Title: znf207b – BUB3-interacting and GLEBS motif-containing protein ZNF207b, Danio rerio [A0A8M3B3D8]

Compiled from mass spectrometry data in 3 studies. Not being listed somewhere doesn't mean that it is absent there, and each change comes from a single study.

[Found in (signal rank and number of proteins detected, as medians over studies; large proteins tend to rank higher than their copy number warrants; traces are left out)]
- PAC2 cells	#2900 of 6400 (1 study)
- liver	#2700 of 5200 (1 study)
- embryo	#3900 of 7700 (1 study)